TLR4 ligand plus interferon-gamma versus untreated IFNAR-knockout mouse bone marrow-derived macrophages: lipidome

Bone marrow-derived macrophages from C57BL/6J mice lacking the type I interferon receptor were stimulated for 48 h with a TLR4 ligand together with interferon-gamma, or left untreated. This combination drives strong classical (M1-like) activation. Lipids were quantified by direct-infusion shotgun lipidomics.

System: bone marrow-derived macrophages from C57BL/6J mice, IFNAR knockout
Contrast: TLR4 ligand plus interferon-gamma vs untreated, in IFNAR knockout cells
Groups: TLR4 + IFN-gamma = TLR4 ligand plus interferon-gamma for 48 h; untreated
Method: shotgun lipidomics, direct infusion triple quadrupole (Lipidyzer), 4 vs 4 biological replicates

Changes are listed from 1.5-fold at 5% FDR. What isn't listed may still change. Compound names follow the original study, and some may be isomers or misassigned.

Of 534 compounds compared, 353 were higher and 57 lower in “TLR4 + IFN-gamma” than in “untreated”.

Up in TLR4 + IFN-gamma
TG 14:0_32:1: 110×; TG 16:0_30:1: 110×; TG 16:1_30:0: 85×; TG 16:0_32:2: 79×; TG 18:1_30:1: 78×; TG 14:0_32:0: 70×; TG 16:1_32:1: 67×; TG 16:0_30:0: 67×; TG 14:0_34:2: 67×; TG 22:6_32:1: 65×; TG 16:0_32:1: 61×; TG 14:0_34:1: 59×; TG 20:4_32:0: 57×; TG 18:1_30:0: 55×; TG 16:0_36:4: 54×; TG 16:0_34:2: 50×; TG 16:1_32:0: 48×; TG 22:6_32:0: 48×; TG 16:0_34:3: 47×; TG 16:0_38:6: 47×; TG 20:4_34:1: 46×; TG 18:2_32:1: 46×; TG 22:6_34:2: 46×; TG 22:5_32:1: 44×; TG 22:6_34:1: 42×; TG 16:1_34:2: 42×; TG 18:1_32:1: 40×; TG 18:1_32:2: 39×; TG 18:2_32:0: 39×; TG 16:1_34:1: 39×.
TG 16:0_29:0: 38×; TG 16:0_38:5: 37×; TG 15:0_32:0: 37×; TG 18:1_38:6: 37×; TG 16:0_36:3: 36×; TG 16:0_31:1: 36×; TG 16:0_31:0: 36×; TG 14:0_36:2: 33×; TG 22:5_34:2: 33×; TG 16:1_31:0: 33×; TG 16:0_40:7: 32×; TG 22:5_34:1: 32×; TG 18:1_36:4: 31×; TG 22:5_32:0: 31×; TG 15:0_34:1: 31×; TG 18:2_34:1: 31×; TG 14:0_33:1: 30×; TG 16:0_32:0: 29×; TG 16:0_34:1: 28×; TG 18:2_34:2: 28×; TG 16:0_40:6: 27×; TG 16:1_36:3: 26×; TG 18:1_34:2: 26×; TG 14:0_33:0: 25×; TG 18:1_31:0: 24×; TG 14:0_34:0: 24×; TG 18:1_32:0: 24×; TG 18:1_31:1: 24×; TG 18:1_38:5: 23×; TG 16:0_36:2: 23×.
TG 20:4_33:1: 23×; TG 16:1_36:2: 22×; TG 18:1_34:3: 22×; TG 22:6_36:2: 22×; TG 22:4_34:1: 22×; TG 17:0_32:1: 22×; TG 18:0_30:0: 21×; TG 16:1_33:1: 20×; TG 16:0_38:4: 20×; TG 18:1_34:1: 20×; TG 22:4_32:0: 20×; TG 20:3_32:0: 20×; TG 15:0_36:2: 20×; TG 18:1_40:7: 20×; TG 15:0_34:0: 19×; TG 14:0_36:1: 19×; TG 20:2_32:1: 19×; TG 16:1_38:4: 19×; TG 16:0_33:2: 18×; TG 20:1_30:0: 18×; TG 18:1_36:3: 18×; TG 18:2_36:2: 17×; TG 14:0_35:1: 17×; TG 18:0_32:1: 17×; TG 16:1_34:0: 16×; TG 18:0_31:0: 16×; TG 20:3_34:1: 16×; TG 16:0_33:1: 16×; TG 20:1_32:1: 16×; TG 17:0_32:0: 16×.
TG 22:5_36:2: 16×; TG 17:0_34:2: 16×; TG 16:1_33:0: 16×; TG 22:6_34:0: 16×; TG 18:2_34:0: 15×; TG 18:0_34:2: 15×; TG 16:0_40:5: 15×; TG 16:0_33:0: 15×; TG 18:1_40:6: 15×; TG 20:4_36:2: 14×; TG 22:6_33:1: 14×; TG 16:0_37:0: 14×; CE 14:0: 14×; TG 17:0_34:1: 14×; TG 18:0_34:3: 14×; TG 20:2_32:0: 13×; TG 17:0_36:2: 13×; TG 22:6_36:1: 13×; TG 15:0_36:1: 13×; TG 16:1_36:1: 12×; TG 18:0_38:6: 12×; TG 16:1_35:2: 12×; TG 18:1_33:1: 12×; TG 16:1_35:1: 12×; TG 18:1_36:2: 11×; TG 16:0_38:3: 11×; TG 20:4_34:0: 11×; TG 18:1_33:0: 11×; TG 14:0_35:2: 11×; TG 20:2_34:1: 11×.
Cer 18:1;O2/26:1: 11×; TG 18:1_38:4: 11×; TG 18:0_40:7: 11×; TG 16:1_38:3: 11×; TG 14:0_38:2: 11×; TG 17:0_30:0: 11×; TG 16:0_34:0: 11×; TG 12:0_36:2: 11×; TG 18:2_36:1: 11×; TG 20:1_34:2: 10×; TG 18:1_37:0: 10×; TG 16:0_36:1: 9.8×; TG 18:0_36:4: 9.8×; Cer 18:1;O2/16:0: 9.4×; TG 22:5_34:0: 9.4×; TG 18:0_36:3: 9.2×; Cer 18:1;O2/20:0: 9.1×; TG 20:1_32:0: 9.1×; TG 16:0_38:2: 9.1×; TG 16:0_40:8: 8.9×; Cer 18:1;O2/22:1: 8.8×; TG 18:1_34:0: 8.7×; TG 16:0_40:4: 8.6×; TG 16:0_40:2: 8.6×; TG 18:1_35:1: 8.4×; TG 17:0_36:1: 8.4×; TG 20:3_36:3: 8.4×; TG 20:0_32:0: 8.3×; TG 16:1_36:7: 8.3×; Cer 18:1;O2/14:0: 8.2×.
TG 18:0_32:0: 8.2×; TG 14:0_36:0: 8.1×; TG 18:0_34:1: 8.1×; TG 16:0_39:1: 8×; TG 18:2_36:0: 8×; TG 16:0_35:1: 7.9×; Cer 18:1;O2/22:0: 7.9×; TG 16:1_38:2: 7.8×; TG 14:1_36:1: 7.7×; TG 20:1_34:1: 7.7×; TG 18:1_38:7: 7.7×; TG 16:0_37:2: 7.5×; TG 20:0_34:1: 7.4×; Cer 18:1;O2/24:0: 7.4×; CE 15:0: 7.3×; TG 17:0_34:0: 7.3×; TG 18:0_33:1: 7.2×; TG 18:1_40:5: 7.1×; TG 18:1_36:1: 7.1×; TG 16:0_37:4: 7.1×; TG 22:4_34:0: 7.1×; TG 20:4_38:4: 7×; TG 18:1_35:0: 7×; Cer 18:1;O2/18:0: 7×; Cer 18:0;O2/16:0: 6.8×; TG 16:0_35:0: 6.8×; TG 22:5_36:1: 6.8×; TG 16:0_37:3: 6.7×; TG 18:0_36:2: 6.5×; TG 20:4_36:1: 6.5×.
TG 18:0_38:5: 6.5×; TG 16:0_36:7: 6.4×; TG 20:3_36:2: 6.3×; TG 20:1_36:3: 6.3×; TG 18:1_37:2: 6.3×; TG 16:0_40:3: 6.3×; TG 20:4_36:4: 6.2×; TG 16:1_36:0: 6.1×; Cer 18:0;O2/24:0: 6.1×; TG 16:0_40:1: 5.9×; TG 18:0_33:0: 5.9×; TG 16:0_38:1: 5.9×; TG 20:2_36:2: 5.8×; TG 18:1_37:3: 5.7×; TG 18:1_37:1: 5.7×; TG 16:0_35:2: 5.7×; TG 18:0_40:6: 5.6×; TG 16:0_37:1: 5.6×; PE 16:0/18:2: 5.5×; TG 18:1_38:3: 5.4×; TG 16:0_38:0: 5.4×; TG 18:1_37:4: 5.3×; TG 18:0_35:1: 5.3×; Cer 18:1;O2/24:1: 5.3×; TG 18:2_38:2: 5.3×; TG 20:4_38:2: 5.1×; PC 16:0/14:1: 5×; Cer 18:0;O2/22:0: 5×; DG 14:0_16:0: 5×; TG 16:0_36:0: 4.9×.
TG 20:3_34:0: 4.7×; PE 16:0/16:1: 4.7×; PC 14:0/14:0: 4.6×; TG 18:1_36:0: 4.5×; CE 16:1: 4.5×; TG 20:2_34:0: 4.5×; TG 20:4_38:3: 4.5×; CE 17:0: 4.5×; TG 18:1_38:2: 4.4×; TG 18:1_40:4: 4.4×; TG 20:1_36:2: 4.4×; TG 18:1_40:2: 4.2×; PE 18:0/14:1: 4.2×; CE 22:5: 4×; TG 20:0_36:2: 4×; TG 15:0_40:7: 3.9×; CE 18:1: 3.8×; TG 18:1_40:1: 3.8×; Cer 18:0;O2/24:1: 3.8×; CE 16:0: 3.7×; PE 18:0/16:1: 3.6×; TG 18:1_38:0: 3.5×; TG 20:2_36:1: 3.5×; TG 18:0_36:1: 3.4×; PE 18:0/18:2: 3.4×; PE O-18:0/18:2: 3.4×; TG 18:0_38:4: 3.3×; CE 22:6: 3.3×; PE O-18:0/16:1: 3.3×; PE 17:0/16:1: 3.2×.
CE 18:0: 3.2×; CE 20:0: 3.1×; PE 16:0/20:4: 3.1×; LPE 17:0: 3.1×; TG 20:3_36:1: 3.1×; LPE 16:0: 3.1×; TG 18:0_34:0: 3.1×; PE 14:0/18:1: 3×; PE 14:0/16:1: 3×; TG 20:1_36:1: 2.9×; TG 18:0_38:2: 2.9×; TG 18:0_36:0: 2.9×; PE 16:0/18:1: 2.8×; TG 20:1_34:0: 2.8×; DG 16:0_16:1: 2.8×; CE 22:1: 2.8×; CE 20:1: 2.8×; DG 14:0_18:1: 2.7×; TG 20:4_36:0: 2.7×; PE 17:0/18:1: 2.7×; PE 17:0/20:4: 2.6×; PE 18:0/18:3: 2.6×; PC 16:0/22:6: 2.6×; DG 16:0_22:6: 2.6×; DG 16:1_18:0: 2.6×; PE 16:0/22:4: 2.6×; PE 16:0/20:3: 2.6×; TG 18:2_35:2: 2.5×; PE 18:0/17:0: 2.5×; DG 16:1_16:1: 2.5×.
TG 18:0_38:3: 2.5×; LPE 18:2: 2.5×; PE 18:1/18:3: 2.4×; PE O-16:0/16:1: 2.4×; DG 20:0_20:0: 2.4×; PE O-18:0/18:1: 2.4×; DG 16:0_16:0: 2.3×; PE O-16:0/18:1: 2.3×; CE 22:2: 2.3×; DG 18:1_22:6: 2.3×; CE 18:2: 2.3×; TG 22:4_36:2: 2.3×; PC 16:0/12:0: 2.3×; PC 18:0/16:1: 2.3×; DG 16:0_22:5: 2.3×; PC 14:0/18:1: 2.3×; PC 17:0/16:1: 2.3×; PC 14:0/20:4: 2.2×; DG 16:0_18:2: 2.2×; PE 14:0/20:4: 2.2×; PE 18:0/18:1: 2.2×; TG 20:5_36:2: 2.2×; PE 17:0/22:6: 2.1×; LPE 18:0: 2.1×; DG 16:1_18:1: 2.1×; PC 16:0/18:3: 2×; PC 16:0/20:4: 2×; DG 16:0_20:4: 2×; PC 18:0/20:1: 2×; PC 16:0/20:5: 2×.
PE 15:0/18:1: 1.9×; PE P-18:0/18:0: 1.9×; DG 16:0_18:1: 1.9×; PC 14:0/22:5: 1.9×; PC 15:0/16:1: 1.9×; PE 18:0/16:0: 1.9×; CE 18:3: 1.9×; PC 16:0/14:0: 1.9×; PC 17:0/18:1: 1.9×; PC 12:0/18:1: 1.9×; CE 20:4: 1.9×; PC 18:0/12:0: 1.9×; PC 16:0/18:1: 1.8×; PE O-16:0/18:0: 1.8×; PE 18:0/15:0: 1.8×; PC 14:0/16:1: 1.8×; DG 18:0_22:6: 1.8×; LPC 17:0: 1.8×; CE 22:4: 1.8×; PE 18:1/18:2: 1.8×; PE O-18:0/18:0: 1.8×; FA 22:1: 1.8×; PC 14:0/18:2: 1.8×; PC 20:0/18:1: 1.8×; PE 16:0/22:6: 1.8×; PE 17:0/20:3: 1.8×; PC 18:0/22:6: 1.7×; PE O-16:0/18:2: 1.7×; PE 18:1/14:1: 1.7×; HexCer with a 26:0 acyl chain: 1.7×.
PC 15:0/18:1: 1.7×; PE 18:0/22:4: 1.7×; PC 16:0/16:1: 1.7×; CE 20:2: 1.7×; FA 24:0: 1.7×; FA 22:2: 1.7×; PC 16:0/18:2: 1.7×; TG 12:0_26:0: 1.7×; PE 16:0/20:2: 1.7×; PC 20:0/16:1: 1.7×; LPE 16:1: 1.7×; CE 22:0: 1.6×; PC 18:0/18:1: 1.6×; DG 18:0_18:1: 1.6×; PC 18:0/18:0: 1.6×; PE 18:0/22:6: 1.6×; LPE 18:1: 1.6×; FA 20:1: 1.6×; PE 18:1/16:1: 1.6×; PC 16:0/22:5: 1.5×; PC 14:0/20:3: 1.5×; DG 18:1_22:5: 1.5×; LPE 20:4: 1.5×.

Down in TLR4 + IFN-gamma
PE P-18:1/16:0: 3.9×; PE P-18:1/22:2: 3.6×; PE P-18:1/22:4: 3.3×; PE P-18:0/22:2: 3.1×; PC 18:1/20:3: 2.9×; PE P-18:1/22:1: 2.9×; PC 18:1/20:2: 2.8×; Hex2Cer 24:0: 2.8×; PE P-18:1/20:2: 2.8×; HexCer with a 22:1 acyl chain: 2.6×; HexCer 18:1;O2/18:0: 2.6×; PE P-18:1/20:3: 2.5×; PE P-18:1/20:1: 2.5×; HexCer with a 24:1 acyl chain: 2.3×; PE P-18:1/20:4: 2.2×; PE P-18:0/16:0: 2.2×; PC 18:1/18:2: 2.2×; HexCer 18:1;O2/20:0: 2.2×; DG 18:1_20:3: 2.2×; PE P-18:0/22:4: 2.2×; PC 18:1/22:4: 2.2×; PE P-18:0/22:1: 2.1×.
PE P-16:0/22:2: 2.1×; PE P-18:1/18:3: 2×; PC 18:1/18:1: 2×; PE P-18:0/20:2: 1.9×; PE O-18:0/16:0: 1.9×; PC 18:2/16:1: 1.9×; PE P-18:2/20:4: 1.9×; PE P-16:0/16:0: 1.9×; PE P-18:0/20:3: 1.8×; PE P-16:0/22:1: 1.8×; PC 18:1/22:5: 1.8×; PE P-18:1/22:6: 1.8×; DG 18:1_20:2: 1.8×; CE 24:1: 1.7×; PE P-16:0/20:2: 1.7×; PE P-16:0/20:3: 1.7×; HexCer with a 22:0 acyl chain: 1.7×; PE 18:1/20:2: 1.7×; LPC 18:1: 1.7×; PE P-18:0/20:1: 1.7×; PC 18:2/18:2: 1.7×; PE P-18:0/20:4: 1.7×.
SM 18:1;O2/18:0: 1.6×; PE P-18:1/18:0: 1.6×; SM 18:1;O2/22:1: 1.6×; PE P-16:0/20:4: 1.5×; PE P-16:0/22:4: 1.5×; PC 16:0/16:0: 1.5×; DG 18:1_20:4: 1.5×.

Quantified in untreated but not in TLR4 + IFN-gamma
PC 18:2/20:3: 4/4 replicates; PC 18:1/18:3: 4/4 replicates; Hex2Cer 24:1: 4/4 replicates; LPC 20:3: 4/4 replicates; PE 18:1/22:1: 4/4 replicates; PE 16:0/14:0: 4/4 replicates.

Triacylglycerols rise by tens of fold, including species with docosahexaenoic (22:6) and arachidonic (20:4) chains as well as saturated and monounsaturated ones. Plasmalogen phosphatidylethanolamines, especially P-18:1 species, fall along with hexosylceramides and dihexosylceramides. This points to lipid droplet accumulation alongside loss of ether phospholipids.